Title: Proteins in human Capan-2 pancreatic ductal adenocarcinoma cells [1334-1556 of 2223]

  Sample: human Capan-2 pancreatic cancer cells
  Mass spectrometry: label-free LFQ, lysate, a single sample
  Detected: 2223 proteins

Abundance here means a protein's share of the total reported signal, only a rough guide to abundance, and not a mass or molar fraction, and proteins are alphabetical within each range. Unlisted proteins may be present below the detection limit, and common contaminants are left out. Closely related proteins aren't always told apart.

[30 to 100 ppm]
  ACAA1 – 3-ketoacyl-CoA thiolase, peroxisomal
  ACY1 – Aminoacylase-1
  ADAM10 – Disintegrin and metalloproteinase domain-containing protein 10
  ADD3 – Gamma-adducin
  ADSL – Adenylosuccinate lyase
  AHNAK2 – Protein AHNAK2
  AKR1C3 – Aldo-keto reductase family 1 member C3
  AKR7A2 – Aflatoxin B1 aldehyde reductase member 2
  ANXA6 – Annexin A6
  AP1M1 – AP-1 complex subunit mu-1
  AP2A2 – AP-2 complex subunit alpha-2
  AP2M1 – AP-2 complex subunit mu
  AP3D1 – AP-3 complex subunit delta-1
  APLP2 – Amyloid beta precursor like protein 2
  ARL1 – ADP-ribosylation factor-like protein 1
  ATP5F1EP2/ATP5F1E – ATP synthase subunit epsilon-like protein, mitochondrial
  ATP6V0D1 – V-type proton ATPase subunit d 1
  ATP6V1C1 – V-type proton ATPase subunit C 1
  BAG6 – Large proline-rich protein BAG6
  BRD3 – Bromodomain-containing protein 3
  C11orf54 – Ester hydrolase C11orf54
  C4A/C4B – Complement C4-A
  CALD1/PPFIA2/PPFIA1 – Caldesmon
  CBX1 – Chromobox protein homolog 1
  CCDC124 – Coiled-coil domain-containing protein 124
  CD63 – CD63 antigen
  CD74 – HLA class II histocompatibility antigen gamma chain
  CELF1/CELF2 – CUGBP Elav-like family member 1
  CFL2 – Cofilin-2
  CHD4/CHD5/CHD3 – Chromodomain-helicase-DNA-binding protein 4
  CHID1 – Chitinase domain-containing protein 1
  CHP1 – Calcineurin B homologous protein 1
  CIAPIN1 – Anamorsin
  CIRBP – Cold-inducible RNA-binding protein
  CKS1B – Cyclin-dependent kinases regulatory subunit 1
  CLINT1 – Clathrin interactor 1
  CNOT1 – CCR4-NOT transcription complex subunit 1
  COPG2 – Coatomer subunit gamma-2
  COPS3 – COP9 signalosome complex subunit 3
  CRKL – Crk-like protein
  CTBP2 – C-terminal-binding protein 2
  DAD1 – Dolichyl-diphosphooligosaccharide--protein glycosyltransferase subunit DAD1
  DBI – Acyl-CoA-binding protein
  DCTD – Deoxycytidylate deaminase
  DDX21 – Nucleolar RNA helicase 2
  DDX42 – ATP-dependent RNA helicase DDX42
  DHCR7 – 7-dehydrocholesterol reductase
  DNAJB11 – DnaJ homolog subfamily B member 11
  DNAJC10 – DnaJ homolog subfamily C member 10
  DNM2/DNM3 – Dynamin-2
  DYNC1LI1 – Cytoplasmic dynein 1 light intermediate chain 1
  DYNLL2 – Dynein light chain 2, cytoplasmic
  EBNA1BP2 – Probable rRNA-processing protein EBP2
  EDC4 – Enhancer of mRNA-decapping protein 4
  EML2 – Echinoderm microtubule-associated protein-like 2
  ENAH/EVL – Protein enabled homolog
  ENSA – Alpha-endosulfine
  EPS8L1 – Epidermal growth factor receptor kinase substrate 8-like protein 1
  ERGIC1 – Endoplasmic reticulum-Golgi intermediate compartment protein 1
  ERLIN2 – Erlin-2
  FDXR – NADPH:adrenodoxin oxidoreductase, mitochondrial
  FIS1 – Mitochondrial fission 1 protein
  GALNT7 – N-acetylgalactosaminyltransferase 7
  GET3 – ATPase GET3
  GIPC1/GIPC3 – PDZ domain-containing protein GIPC1
  GLB1 – Beta-galactosidase
  GLRX5 – Glutaredoxin-related protein 5, mitochondrial
  GLUL – Glutamine synthetase
  GNG12 – Guanine nucleotide-binding protein G(I)/G(S)/G(O) subunit gamma-12
  GNG5 – Guanine nucleotide-binding protein G(I)/G(S)/G(O) subunit gamma-5
  GNPNAT1 – Glucosamine 6-phosphate N-acetyltransferase
  GPS1 – COP9 signalosome complex subunit 1
  GRK2/GRK3 – Beta-adrenergic receptor kinase 1
  GYG1 – Glycogenin-1
  HGH1 – Protein HGH1 homolog
  HMBS – Porphobilinogen deaminase
  HMGB3 – High mobility group protein B3
  HMGN1 – Non-histone chromosomal protein HMG-14
  HP1BP3 – Heterochromatin protein 1-binding protein 3
  HSPBP1 – Hsp70-binding protein 1
  IFI35 – Interferon-induced 35 kDa protein
  ILK – Scaffold protein ILK
  ILVBL – 2-hydroxyacyl-CoA lyase 2
  ISOC1 – Isochorismatase domain-containing protein 1
  ISYNA1 – Inositol-3-phosphate synthase 1
  KRAS – GTPase KRas
  LAMTOR5 – Ragulator complex protein LAMTOR5
  LBR – Delta(14)-sterol reductase LBR
  LETM1 – Mitochondrial proton/calcium exchanger protein
  LIMS1/LIMS3 – LIM and senescent cell antigen-like-containing domain protein 1
  LIN7C/LIN7A/LIN7B – Protein lin-7 homolog C
  LRRC40 – Leucine-rich repeat-containing protein 40
  LSM2 – U6 snRNA-associated Sm-like protein LSm2
  LSM3 – U6 snRNA-associated Sm-like protein LSm3
  LSM4 – U6 snRNA-associated Sm-like protein LSm4
  LUC7L3 – Luc7-like protein 3
  LZIC – Protein LZIC
  MACF1 – Microtubule-actin cross-linking factor 1, isoforms 1/2/3/4/5
  MICOS13 – MICOS complex subunit MIC13
  MIX23 – Protein MIX23
  MRPL1 – Large ribosomal subunit protein uL1m
  MTREX – Exosome RNA helicase MTR4
  MTX2 – Metaxin-2
  MYDGF – Myeloid-derived growth factor
  NAA50 – N-alpha-acetyltransferase 50
  NAXE – NAD(P)H-hydrate epimerase
  NCAPG – Condensin complex subunit 3
  NCAPH – Condensin complex subunit 2
  NCBP1 – Nuclear cap-binding protein subunit 1
  NDUFA9 – NADH dehydrogenase [ubiquinone] 1 alpha subcomplex subunit 9, mitochondrial
  NDUFS2 – NADH dehydrogenase [ubiquinone] iron-sulfur protein 2, mitochondrial
  NDUFV1 – NADH dehydrogenase [ubiquinone] flavoprotein 1, mitochondrial
  NFKB1 – Nuclear factor NF-kappa-B p105 subunit
  NOP56 – Nucleolar protein 56
  NPM3 – Nucleoplasmin-3
  NUBP2 – Cytosolic Fe-S cluster assembly factor NUBP2
  NUDT9 – ADP-ribose pyrophosphatase, mitochondrial
  NUP205 – Nuclear pore complex protein Nup205
  NUP98 – Nuclear pore complex protein Nup98-Nup96
  OXCT1/OXCT2 – Succinyl-CoA:3-ketoacid coenzyme A transferase 1, mitochondrial
  OXSR1 – Serine/threonine-protein kinase OSR1
  PAPSS1 – Bifunctional 3'-phosphoadenosine 5'-phosphosulfate synthase 1
  PCDH1 – Protocadherin-1
  PCK2/PCK1 – Phosphoenolpyruvate carboxykinase [GTP], mitochondrial
  PCNP – PEST proteolytic signal-containing nuclear protein
  PFKL – ATP-dependent 6-phosphofructokinase, liver type
  PGP – Glycerol-3-phosphate phosphatase
  PGRMC2 – Membrane-associated progesterone receptor component 2
  PITPNB – Phosphatidylinositol transfer protein beta isoform
  PKN2 – Serine/threonine-protein kinase N2
  PKP2 – Plakophilin-2
  PLXNB2/PLXNC1/PLXND1/… – Plexin-B2
  PMPCA – Mitochondrial-processing peptidase subunit alpha
  PMPCB – Mitochondrial-processing peptidase subunit beta
  PNN – Pinin
  PNPO – Pyridoxine-5'-phosphate oxidase
  POF1B – Protein POF1B
  POFUT1 – GDP-fucose protein O-fucosyltransferase 1
  POLR2H – DNA-directed RNA polymerases I, II, and III subunit RPABC3
  PPAT – Amidophosphoribosyltransferase
  PPIL1 – Peptidyl-prolyl cis-trans isomerase-like 1
  PPME1 – Protein phosphatase methylesterase 1
  PPP5C – Serine/threonine-protein phosphatase 5
  PRKAR2A – cAMP-dependent protein kinase type II-alpha regulatory subunit
  PROCR – Endothelial protein C receptor
  PRPF4 – U4/U6 small nuclear ribonucleoprotein Prp4
  PSMD10 – 26S proteasome non-ATPase regulatory subunit 10
  PTPN1 – Tyrosine-protein phosphatase non-receptor type 1
  PURA – Transcriptional activator protein Pur-alpha
  PYCR1 – Pyrroline-5-carboxylate reductase 1, mitochondrial
  RAD21/RAD21L1 – Double-strand-break repair protein rad21 homolog
  RAE1 – mRNA export factor RAE1
  RARRES1 – Retinoic acid receptor responder protein 1
  RBM25 – RNA-binding protein 25
  RBX1 – E3 ubiquitin-protein ligase RBX1
  RELA – Transcription factor p65
  RFC2 – Replication factor C subunit 2
  RHOG/RHOJ/RHOQ – Rho-related GTP-binding protein RhoG
  RIDA – 2-iminobutanoate/2-iminopropanoate deaminase
  RNPS1 – RNA-binding protein with serine-rich domain 1
  RPA2 – Replication protein A 32 kDa subunit
  RPIA – Ribose-5-phosphate isomerase
  RPS6KA3/RPS6KA6/MASTL/… – Ribosomal protein S6 kinase alpha-3
  RRAS – Ras-related protein R-Ras
  RRM1 – Ribonucleoside-diphosphate reductase large subunit
  SBDS – Ribosome maturation protein SBDS
  SCAMP3 – Secretory carrier-associated membrane protein 3
  SEC22B – Vesicle-trafficking protein SEC22b
  SEC24C – Protein transport protein Sec24C
  SERPINB9 – Serpin B9
  SF3B5 – Splicing factor 3B subunit 5
  SF3B6 – Splicing factor 3B subunit 6
  SFXN3 – Sideroflexin-3
  SGPL1 – Sphingosine-1-phosphate lyase 1
  SGTA – Small glutamine-rich tetratricopeptide repeat-containing protein alpha
  SH3GL1/SH3GL2/SH3GL3 – Endophilin-A2
  SH3GLB2 – Endophilin-B2
  SHTN1 – Shootin-1
  SLC25A22/SLC25A18 – Mitochondrial glutamate carrier 1
  SLC37A2 – Glucose-6-phosphate exchanger SLC37A2
  SMARCA5 – SWI/SNF-related matrix-associated actin-dependent regulator of chromatin subfamily A member 5
  SNRNP40 – U5 small nuclear ribonucleoprotein 40 kDa protein
  SNW1 – SNW domain-containing protein 1
  SNX3 – Sorting nexin-3
  SRM – Spermidine synthase
  SRRM1 – Serine/arginine repetitive matrix protein 1
  SRSF10/SRSF12 – Serine/arginine-rich splicing factor 10
  SRSF9 – Serine/arginine-rich splicing factor 9
  SSR1 – Translocon-associated protein subunit alpha
  STRN3 – Striatin-3
  SUMF2 – Inactive C-alpha-formylglycine-generating enzyme 2
  SURF4 – Surfeit locus protein 4
  TECR – Very-long-chain enoyl-CoA reductase
  THOP1 – Thimet oligopeptidase
  TIAL1 – Nucleolysin TIAR
  TICAM2/TMED7 – TIR domain-containing adapter molecule 2
  TIMM13 – Mitochondrial import inner membrane translocase subunit Tim13
  TIMM9 – Mitochondrial import inner membrane translocase subunit Tim9
  TIPRL – TIP41-like protein
  TMED2 – Transmembrane emp24 domain-containing protein 2
  TNFAIP2 – Tumor necrosis factor alpha-induced protein 2
  TNPO3 – Transportin-3
  TOMM6 – Mitochondrial import receptor subunit TOM6 homolog
  TRA2A – Transformer-2 protein homolog alpha
  TSFM – Elongation factor Ts, mitochondrial
  TSPO – Translocator protein
  TSTD1 – Thiosulfate:glutathione sulfurtransferase
  TTC1/TBC1D2 – Tetratricopeptide repeat protein 1
  UBE2C – Ubiquitin-conjugating enzyme E2 C
  UBE2Z – Ubiquitin-conjugating enzyme E2 Z
  UBXN1 – UBX domain-containing protein 1
  UMPS – Uridine 5'-monophosphate synthase
  VAMP8 – Vesicle-associated membrane protein 8
  VAPA – Vesicle-associated membrane protein-associated protein A
  VPS4B/FIGNL1 – Vacuolar protein sorting-associated protein 4B
  VTA1 – Vacuolar protein sorting-associated protein VTA1 homolog
  WDR77 – Methylosome protein WDR77
  XPO7/RANBP17 – Exportin-7
  YTHDF3 – YTH domain-containing family protein 3
  ZC3HAV1 – Zinc finger CCCH-type antiviral protein 1
  ZNF185 – Zinc finger protein 185
  ZNF326 – DBIRD complex subunit ZNF326
  ZRANB2 – Zinc finger Ran-binding domain-containing protein 2